## Chlorocebus sabaeus VCP Valosin containing protein

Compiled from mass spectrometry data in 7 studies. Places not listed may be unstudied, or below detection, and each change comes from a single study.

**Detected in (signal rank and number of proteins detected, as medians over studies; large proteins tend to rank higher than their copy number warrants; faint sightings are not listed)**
Vero E6 cells (Chlorocebus sabaeus with Severe acute respiratory syndrome coronavirus 2) — no. 88 of 2900 (6 studies, 58 to 380)
COS-7 cells — no. 210 of 7900 (1 study)
Vero E6 cells — no. 320 of 5100 (2 studies, 200 to 430)